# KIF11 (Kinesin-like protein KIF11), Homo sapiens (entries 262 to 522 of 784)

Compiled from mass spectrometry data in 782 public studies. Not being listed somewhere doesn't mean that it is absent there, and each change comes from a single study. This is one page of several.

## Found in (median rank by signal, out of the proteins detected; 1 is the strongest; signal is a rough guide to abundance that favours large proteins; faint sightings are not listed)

  SK-N-BE(2) cells [rank 2200 of 6600 (2 studies, 1600 to 2900)]
  KCNR cells [rank 2600 of 8700 (1 study)]
  SU.86.86 cells [rank 2400 of 7900 (1 study)]
  HMEC-1 cells [rank 1600 of 3300 (1 study)]
  umbilical vein endothelial cells [rank 2100 of 5900 (2 studies)]
  SUM159PT cells [rank 2100 of 5600 (5 studies, 670 to 2900)]
  Caco-2 cells [rank 2100 of 5700 (4 studies, 1000 to 2500)]
  U251 cells [rank 2100 of 5400 (3 studies, 1700 to 2200)]
  Calu-3 cells (Homo sapiens with Severe acute respiratory syndrome coronavirus 2) [rank 2400 of 7400 (4 studies, 940 to 4200)]
  SNU-387 cells [rank 2200 of 6300 (2 studies, 1100 to 3400)]
  LP-1 cells [rank 2600 of 8100 (1 study)]
  Huh1 cells [rank 2200 of 5900 (2 studies, 800 to 3600)]
  IGROV1 cells [rank 2100 of 5200 (1 study)]
  NT2-D1 cells [rank 2000 of 4800 (1 study)]
  MO3.13 cells [rank 1600 of 3200 (1 study)]
  C1R cells [rank 1400 of 2200 (1 study)]
  skeletal muscle fibers [rank 1600 of 3200 (1 study)]
  podocytes [rank 1500 of 2700 (2 studies, 1400 to 1600)]
  GAMG cells [rank 2400 of 7000 (2 studies, 1800 to 3100)]
  RPE1 cells [rank 1800 of 3800 (2 studies, 1200 to 2500)]
  SUIT-2 cells [rank 1400 of 2100 (1 study)]
  HCT116 cells [rank 2300 of 5900 (26 studies, middle half 1700 to 2700)]
  H4 cells [rank 2100 of 5100 (1 study)]
  A-498 cells [rank 2200 of 5300 (2 studies, 2100 to 2300)]
  colorectal cancer organoids [rank 2400 of 6200 (1 study)]
  DLD-1 cells [rank 1800 of 3800 (7 studies, 1300 to 2600)]
  MKN45 cells [rank 1500 of 2400 (1 study)]
  SK-BR-3 cells [rank 2300 of 5700 (2 studies, 2200 to 2400)]
  patient-derived tumoroids [rank 2500 of 6600 (1 study)]
  A375R cells [rank 2300 of 5600 (1 study)]
  cerebral organoids [rank 2500 of 6800 (3 studies, 1900 to 4700)]
  EA.hy926 cells [rank 2700 of 7900 (2 studies, 2600 to 2800)]
  skin fibroblasts [rank 2400 of 6500 (2 studies, 1700 to 3200)]
  CD8+ T cells [rank 1600 of 2900 (1 study)]
  SW48 cells [rank 1800 of 3400 (1 study)]
  A549 cells (Homo sapiens with Human adenovirus C serotype 5) [rank 2300 of 5600 (1 study)]
  2102Ep cells [rank 1700 of 3200 (1 study)]
  Caco-2 cells (Homo sapiens with Severe acute respiratory syndrome coronavirus 2) [rank 2200 of 5100 (4 studies, 1600 to 3000)]
  C-28/I2 cells [rank 1900 of 3800 (1 study)]
  Hs 578T cells [rank 2300 of 5600 (2 studies, 850 to 3800)]
  induced neurons [rank 2400 of 5900 (3 studies, 2200 to 3100)]
  HFF-1 cells (Homo sapiens with Human betaherpesvirus 5) [rank 2300 of 5100 (1 study)]
  RD cells [rank 2800 of 7700 (2 studies, 2100 to 3400)]
  JHOC-5 cells [rank 2600 of 6900 (2 studies, 2000 to 3300)]
  OV81.2 cells [rank 2700 of 7200 (1 study)]
  AsPC-1 cells [rank 2300 of 5300 (2 studies, 2100 to 2600)]
  MV4-11 cells [rank 2600 of 6300 (6 studies, 210 to 3200)]
  low-density neutrophils [rank 1800 of 3100 (1 study)]
  mammary epithelial and breast cancer cell lines [rank 2100 of 4300 (1 study)]
  NCI-H2030 cells [rank 2400 of 5600 (2 studies, 2100 to 2800)]
  Expi293F cells [rank 1900 of 3400 (1 study)]
  Caki-2 cells [rank 1900 of 3300 (1 study)]
  U-87 MG cells [rank 2900 of 7900 (2 studies, 2400 to 3500)]
  HEL cells [rank 2400 of 5500 (1 study)]
  fibroblasts (Homo sapiens with Human betaherpesvirus 5) [rank 2700 of 6900 (1 study)]
  HT-29 cells [rank 2900 of 7500 (5 studies, 610 to 3300)]
  CaOV3 cells [rank 2400 of 5000 (1 study)]
  gastric cancer cell lines [rank 2900 of 7500 (1 study)]
  HCT-15 cells [rank 2600 of 5900 (2 studies, 1400 to 3700)]
  OPM-2 cells [rank 3000 of 8100 (1 study)]
  iPSC-derived neuronal cells [rank 2900 of 7600 (1 study)]
  induced regulatory T cells [rank 2000 of 3500 (1 study)]
  urothelial tumor cells [rank 2100 of 3700 (1 study)]
  mammary xenograft tumor (Homo sapiens with Mus musculus) [rank 3100 of 8100 (1 study)]
  OKF6/TERT1 cells [rank 2200 of 4100 (1 study)]
  pancreatic cancer cells [rank 2900 of 7000 (2 studies, 2600 to 3100)]
  LS174T cells [rank 2300 of 4700 (2 studies, 2000 to 2700)]
  prostate cancer cells [rank 3100 of 8400 (2 studies, 3000 to 3300)]
  MCF10A cells [rank 3000 of 7300 (4 studies, 1800 to 4500)]
  HepAD38 cells [rank 2300 of 4400 (1 study)]
  PC-3 cells [rank 2900 of 6900 (7 studies, 1200 to 4300)]
  SK-MEL-2 cells [rank 2800 of 6600 (1 study)]
  HPNE cells [rank 2500 of 4900 (1 study)]
  CD34+ bone marrow cells [rank 2200 of 4100 (1 study)]
  SKOV3-IP1 cells [rank 2800 of 6300 (1 study)]
  LN-229 cells [rank 1900 of 2900 (1 study)]
  LNCaP cells [rank 2900 of 6700 (3 studies, 2800 to 3400)]
  NCI-H1650 cells [rank 2100 of 3300 (1 study)]
  H4 neuroglioma cells [rank 2100 of 3500 (1 study)]
  Ewing sarcoma cells [rank 3100 of 7300 (1 study)]
  HPAF-II cells [rank 2500 of 4900 (1 study)]
  mesenchymal stem cells [rank 3100 of 7200 (2 studies, 2700 to 3500)]
  keratinocytes [rank 2400 of 4600 (2 studies, 1700 to 3200)]
  HEK293T cells (Homo sapiens with Severe acute respiratory syndrome coronavirus 2) [rank 2600 of 5200 (1 study)]
  KURAMOCHI cells [rank 2600 of 5100 (1 study)]
  medulloblastoma [rank 3200 of 7700 (2 studies, 3100 to 3300)]
  HMy2.C1R cells [rank 3200 of 7700 (1 study)]
  medulloblastoma tumor [rank 3300 of 8300 (1 study)]
  PeTa cells [rank 2200 of 3700 (1 study)]
  skin-derived mast cells [rank 2400 of 4100 (1 study)]
  dermal microvascular endothelial cells [rank 3000 of 6700 (2 studies, 2000 to 4100)]
  WM239A cells [rank 3200 of 7200 (1 study)]
  EBC-1 cells [rank 3100 of 7100 (1 study)]
  iPSC-derived myoblasts [rank 2800 of 5700 (1 study)]
  vertebra [rank 2900 of 5700 (1 study)]
  AGS cells [rank 2700 of 5300 (3 studies, 1600 to 3500)]
  BE(2)-C cells [rank 3300 of 7400 (1 study)]
  trophoblast stem cells [rank 2800 of 5200 (2 studies, 1800 to 3800)]
  imBMEP-A cells [rank 2300 of 3500 (1 study)]
  MNT-1 cells [rank 3000 of 5800 (2 studies, 1900 to 4000)]
  cholangiocytes [rank 3400 of 7500 (1 study)]
  SQ20B cells [rank 2300 of 3200 (1 study)]
  pelvis [rank 2900 of 5400 (1 study)]
  MKL-1 cells (Homo sapiens with Merkel cell polyomavirus) [rank 2500 of 3900 (1 study)]
  urothelial tumoroids [rank 2500 of 3800 (1 study)]
  WaGa cells (Homo sapiens with Merkel cell polyomavirus) [rank 2600 of 4200 (1 study)]
  HepG2 cells [rank 3100 of 6200 (15 studies, middle half 2700 to 4100)]
  IMR-90 cells [rank 3500 of 7500 (1 study)]
  Huh7 xenograft tumor (Homo sapiens with Mus musculus) [rank 2700 of 4400 (1 study)]
  vertebra bone marrow [rank 3000 of 5400 (1 study)]
  cancer-associated fibroblasts [rank 3300 of 6700 (2 studies, 2300 to 4300)]
  pelvis bone marrow [rank 3000 of 5500 (1 study)]
  CD4+ CAR-T cells [rank 2900 of 5100 (1 study)]
  telencephalic organoids [rank 3200 of 5900 (1 study)]
  iPSC-derived cardiomyocytes [rank 3300 of 6200 (3 studies, 1600 to 3300)]
  bone marrow stromal stem cells [rank 2500 of 3700 (1 study)]
  placenta barrier model [rank 3500 of 7000 (1 study)]
  Calu-3 cells [rank 3600 of 7400 (2 studies, 3100 to 4100)]
  MDA-MB-415 cells [rank 2700 of 4000 (1 study)]
  glioblastoma cells [rank 3900 of 8700 (2 studies, 880 to 7000)]
  DKFZ-BT66 cells [rank 3200 of 5700 (1 study)]
  iPSC-derived macrophages [rank 4100 of 9100 (1 study)]
  iPSC-derived microglia [rank 3400 of 6500 (1 study)]
  ovarian tumor [rank 3700 of 7300 (3 studies, 3600 to 4900)]
  lung [rank 4300 of 9800 (2 studies, 3800 to 4700)]
  SK-OV-3 cells [rank 3000 of 4900 (1 study)]
  BeWo b30 cells [rank 2700 of 4000 (1 study)]
  SK-MEL-239 cells [rank 3000 of 4700 (1 study)]
  N/TERT keratinocytes [rank 3000 of 4700 (1 study)]
  LPS141 cells [rank 3600 of 6600 (1 study)]
  iPSC-derived neural cells [rank 4000 of 8300 (1 study)]
  A549-ACE2 cells (Homo sapiens with Severe acute respiratory syndrome-related coronavirus) [rank 3300 of 5700 (1 study)]
  patient-derived glioblastoma cells [rank 2800 of 4100 (1 study)]
  SW1463 cells [rank 4100 of 8600 (1 study)]
  bone marrow plasma cells [rank 3500 of 5900 (1 study)]
  HFFF-TERT fibroblasts (Homo sapiens with human cytomegalovirus) [rank 3400 of 5800 (1 study)]
  PSN1 cells [rank 4300 of 8900 (1 study)]
  ARPE-19 cells [rank 4100 of 8300 (1 study)]
  heart left ventricle [rank 3400 of 5500 (1 study)]
  iPSC-derived midbrain progenitor cells [rank 3700 of 6700 (1 study)]
  colon cancer cells [rank 3600 of 6100 (1 study)]
  BT40 cells [rank 3200 of 4600 (1 study)]
  mesangial cells [rank 3900 of 6800 (1 study)]
  HFF-1 cells [rank 3500 of 5400 (3 studies, 1600 to 6100)]
  pericytes (Homo sapiens with Human immunodeficiency virus 1 with Severe acute respiratory syndrome coronavirus 2) [rank 3900 of 6500 (1 study)]
  liver sinusoidal endothelial cells [rank 4100 of 6800 (1 study)]
  transplanted colon organoids [rank 4000 of 6700 (1 study)]
  colon organoids [rank 4300 of 7500 (1 study)]
  lentoid bodies [rank 4600 of 8700 (1 study)]
  cardiac organoids [rank 4000 of 6600 (1 study)]
  DKFZ-BT40 cells [rank 3800 of 5600 (1 study)]
  Merkel cell carcinoma xenograft tumor (Homo sapiens with Mus musculus) [rank 5200 of 11000 (1 study)]
  AML cells [rank 3900 of 6000 (3 studies, 360 to 4200)]
  head and neck squamous cell carcinoma tumor [rank 4900 of 9200 (1 study)]
  pericytes (Homo sapiens with Severe acute respiratory syndrome coronavirus 2) [rank 4100 of 6500 (1 study)]
  THP-1 macrophages [rank 3800 of 5500 (1 study)]
  blastocyst [rank 3900 of 5800 (1 study)]
  VCaP cells [rank 4100 of 6300 (2 studies, 3500 to 4700)]
  cortical organoids [rank 4000 of 6100 (1 study)]
  enteroids [rank 4300 of 6300 (1 study)]
  OV231 cells [rank 4700 of 7200 (1 study)]
  colon goblet cells [rank 4600 of 6800 (1 study)]
  brain endothelial cells [rank 5300 of 8500 (1 study)]
  melanoma [rank 5100 of 7400 (2 studies, 5000 to 5100)]
  aortic endothelial cells [rank 5600 of 8600 (1 study)]
  leukemic stem/progenitor cells [rank 5400 of 7800 (1 study)]
  kidney tubular epithelial cells [rank 6200 of 9200 (1 study)]
  colorectal tumor [rank 6700 of 10000 (1 study)]

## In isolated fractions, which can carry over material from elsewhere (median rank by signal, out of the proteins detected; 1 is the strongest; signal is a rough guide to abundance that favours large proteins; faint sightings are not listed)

  Huh7 cells, cytoplasm [rank 230 of 5700 (1 study)]
  fibroblasts, cytosol [rank 310 of 6100 (1 study)]
  fibroblasts, cytosol (Homo sapiens with Murine respirovirus) [rank 320 of 5900 (1 study)]
  K562 cells, NP-40-soluble fraction [rank 370 of 5400 (1 study)]
  fibroblasts, organelles (Homo sapiens with Murine respirovirus) [rank 670 of 6700 (1 study)]
  HEK293T cells, REEP5-positive ER membrane vesicles [rank 510 of 3700 (1 study)]
  fibroblasts, organelles [rank 730 of 6700 (1 study)]
  HBEC34-KT cells, culture medium [rank 700 of 5000 (1 study)]
  Jurkat cells, extracellular vesicles [rank 670 of 4600 (1 study)]
  HEK293 cells, cytosol [rank 580 of 3500 (1 study)]
  HEK293T cells, microsomes [rank 810 of 6400 (1 study)]
  HAP1 cells, nucleus [rank 610 of 2400 (1 study)]
  HEK293 cells, soluble fraction [rank 820 of 4300 (1 study)]
  Expi293F cells, extracellular vesicles [rank 740 of 2900 (1 study)]
  BEAS-2B cells, nucleus [rank 890 of 3600 (1 study)]
  K562 cells, lysosomal insoluble fraction [rank 940 of 3600 (1 study)]
  16HBE14o- cells, microvesicles [rank 1100 of 3800 (1 study)]
  BLaER1 cells, chromatin [rank 1300 of 4800 (1 study)]
  LAPC-4 cells, extracellular vesicles [rank 1500 of 5600 (1 study)]
  fibroblasts, nucleus (Homo sapiens with Murine respirovirus) [rank 1700 of 6600 (1 study)]
  fibroblasts, nucleus [rank 1800 of 6600 (1 study)]

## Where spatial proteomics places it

  cytosol, including cytoskeleton [MCF7 cells, NCI-H322 cells]
  actin cytoskeleton, cytosol [HEK293 cells]
  cytosol [HEK293 cells]
  nucleus (UniProt gives cytoplasm and cytoskeleton) [THP-1 cells]

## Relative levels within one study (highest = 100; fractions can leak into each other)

  haematopoietic and lymphoid cancer cell lines 100, endometrium cancer cell lines 77, bone cancer cell lines 73, ovary cancer cell lines 55, down to pleura cancer cell lines 28
  BT-549 cells 100, HCC1954 cells 92, HCC70 cells 86, LCC2 cells 77, down to SK-BR-3 cells 48
  BT-549 cells 100, MDA-MB-231 cells 84, HCC1599 cells 75, MDA-MB-453 cells 71, down to SUM185PE cells 39
  induced pluripotent stem cells 100, embryoid bodies 74, foreskin fibroblasts 30
  induced pluripotent stem cells 100, RKO cells 59, HT-29 cells 56
  embryonic stem cells 100, embryoid bodies 67, foreskin fibroblasts 50
  embryonic stem cells 100, embryoid bodies 49, foreskin fibroblasts 44
  RS4;11 cells 100, KG-1 cells 76, SKM-1 cells 69, SET-2 cells 65, down to MM1 cells 15
  SH-4 cells 100, SK-MEL-1 cells 75, RPMI-7951 cells 52, A375 cells 37, down to G-361 cells 17
  COR-L24 cells 100, TT cells 43, KYSE-270 cells 42, SU.86.86 cells 31
  induced pluripotent stem cells 100, HUVEC 6
  HEK293T cells 100, Jurkat cells 93, CAL-33 cells 55, SK-N-AS cells 44
  HEK293T cells 100, U2OS cells 98, RPE1 cells 85, HCT116 cells 55
  PH5CH hepatocytes 100, HLE cells 73, HLF cells 70, HuH-6 cells 55, down to HepG2 cells 15
  Jurkat cells 100, NCI-H2030 cells 84, K562 cells 78, A431 cells 71, down to SK-MEL-2 cells 44
  PANC-1 cells 100, HPAC cells 83, MIA PaCa-2 cells 81, Panc 10.05 cells 75, down to AsPC-1 cells 26
  K562 cells 100, Jurkat cells 98, HEK293 cells 84, U2OS cells 77, down to LNCaP cells 3
  PH5CH cells 100, PH5CH-LTm cells 96, PH5CM-LTb1 cells 85, HLE cells 73, down to HepG2 cells 15
  ES-2 cells 100, OVSAHO cells 86, NIH:OVCAR-3 cells 70, A2780 cells 62, down to SK-OV-3 cells 31
  fractions of neural stem cells: cytosol 100, whole 81, nucleus 22

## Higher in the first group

  human A1847 ovarian cancer cells; dBET6-resistant vs parental: 2.1x (n=4)
  human A375 melanoma cells; CR-1-31-B (10 nM, 36 h) vs DMSO: 1.8x (n=4)
  BRAF-inhibitor-resistant human A375R melanoma cells selected with PLX4032; CR-1-31-B (10 nM, 36 h) vs DMSO: 1.6x (n=4)
  primary B cells isolated from human peripheral blood and cultured; EBV infection (2 days) vs uninfected: 1.4x (n=3)
  primary B cells isolated from human peripheral blood and cultured; EBV infection (4 days) vs uninfected: 13x (n=3)
  primary B cells isolated from human peripheral blood and cultured; EBV infection (7 days) vs uninfected: 10x (n=3)
  primary B cells isolated from human peripheral blood and cultured; EBV infection (14 days) vs uninfected: 9.7x (n=3)
  primary B cells isolated from human peripheral blood and cultured; EBV infection (28 days) vs uninfected: 7.8x (n=3)
  human BT-549 breast cancer cells vs human MCF-10A breast epithelial cells; BT-549 triple-negative breast cancer cells vs non-tumorigenic MCF-10A cells: 21x (n=9)
  human Calu-3 cells; SARS-CoV-2 infection (24 h) vs mock: 1.5x (n=3)
  FACS-sorted erythroid cells from in vitro differentiation of human CD34+ hematopoietic stem and progenitor cells; late basophilic stage vs proerythroblast/early basophilic stage: 1.6x (n=4)
  human HCT116 colorectal cancer cells; BRG1 knockout after 8 months vs early time point: 1.3x (n=2)
  human HCT116 cells with dTAG-tagged Symplekin; dTAG ligand treatment vs untreated: 1.5x (n=4)
  human HEK293 cells; COX6B1 knockout vs wild type: 1.7x (n=3)
  human HEK293 cells; ATP5F1B knockout vs wild type: 1.5x (n=3)
  human HEK293T cells; MLN4924 (2 µM, 24 h) vs DMSO: 1.7x (n=3)
  human HEK293T cells; chronic heat stress 39 °C for 1 day vs 37 °C, Hsp90α knockout: 1.6x (n=3)
  human HEK293T cells; MG132 vs DMSO in complete medium: 2.1x (n=4)
  human HEK293T cells; MLN4924 vs DMSO in complete medium: 2x (n=4)
  human hematopoietic stem cells cultured ex vivo; day 11 vs day 7 of culture: 2.3x (n=4)
  human HFF-1 foreskin fibroblasts; HCMV infection (48 h) vs mock, in wild-type cells: 4.2x (n=4)
  human HFF-1 foreskin fibroblasts; HCMV infection (72 h) vs mock, in wild-type cells: 27x (n=4)
  human HFF-1 foreskin fibroblasts; HCMV infection (48 h) vs mock, in ZAP knockout cells: 2.6x (n=4)
  human HT-1080 cells; NCGC-6782 (1 µM, 24 h) vs DMSO: 1.7x (n=4)
  human hTERT-RPE-1 cells synchronised with palbociclib; 6 h (S phase) vs 0 h after release from palbociclib arrest: 2x (n=2)
  human hTERT-RPE-1 cells synchronised with palbociclib; 10 h (G2) vs 0 h after release from palbociclib arrest: 3.5x (n=2)
  human hTERT-RPE-1 cells synchronised with palbociclib; 15 h (M/early G1) vs 0 h after release from palbociclib arrest: 4.2x (n=2)
  human Huh7 hepatoma cells; SARS-CoV infection (48 h) vs mock: 1.4x (n=3)
  day-12 induced neurons derived from human H9 embryonic stem cells; ATG12 knockout vs wild type: 1.4x (n=3)
  human induced pluripotent stem cells 201B7 vs human dermal fibroblasts HDF1388 in culture; iPSC 201B7 vs parental dermal fibroblasts: 14x (n=3)
  small extracellular vesicles from the supernatant of human iPSC-derived astrocytes; JC polyomavirus infection (day 14) vs mock infection: quantified only in JCPyV D14 (n=4)
  small extracellular vesicles from the supernatant of human iPSC-derived astrocytes; JC polyomavirus infection (day 21) vs mock infection: 240x (n=4)
  human induced pluripotent stem cells differentiated into keratinocytes in culture; passage 0 vs day 17 of differentiation: 2.3x (n=5)
  human K029A melanoma cells; chronic BRAF-inhibitor resistant vs parental, both DMSO-treated: 1.5x (n=3)
  human K029A melanoma cells; pitavastatin plus GGPP vs pitavastatin alone, in BRAF-inhibitor resistant cells: 2.2x (n=3)
  lysosomes isolated by Lyso-IP from human K562 CRISPRi cells (total lysosomal extract); ATP6V1E1 knockdown vs non-targeting control: 1.5x (n=3)
  early-stage non-small cell lung cancer tumours; squamous cell carcinoma vs adenocarcinoma: 1.6x (n=32)
  early-stage non-small cell lung cancer tumours; large cell carcinoma vs adenocarcinoma: 1.8x (n=22)
  early-stage non-small cell lung cancer tumours; large cell neuroendocrine carcinoma vs adenocarcinoma: 2.1x (n=10)
  human MDA-MB-231 triple-negative breast cancer cells; cisplatin-resistant vs cisplatin-sensitive: 1.6x (n=3)
  human MDA-MB-231 triple-negative breast cancer cells; cisplatin-resistant vs cisplatin-sensitive: 1.5x (n=3)
  human MDA-MB-231 breast cancer cells; Melbourne Medium vs conventional DMEM, both in 2D culture: 3.1x (n=4)
  human MDA-MB-231 breast cancer cells; CX-5461 (18 h) vs untreated: 2.1x (n=5)
  human MDA-MB-231 triple-negative breast cancer cells; TR-57 (150 nM, 48 h) vs DMSO vehicle: 2.2x (n=11)
  human MDA-MB-231 breast cancer cells vs human MCF-10A breast epithelial cells; MDA-MB-231 triple-negative breast cancer cells vs non-tumorigenic MCF-10A cells: 22x (n=9)
  human MDA-MB-231BR breast cancer cells; Plasmax vs DMEM culture medium: quantified only in Plasmax (n=3)
  human MEL202 uveal melanoma cells with SF3B1 R625G mutation; talazoparib (50 nM, 48 h) vs DMSO: 1.6x (n=3)
  human OV231 ovarian cancer cells; wheldone (1 µM, 24 h) vs DMSO: 1.7x (n=3)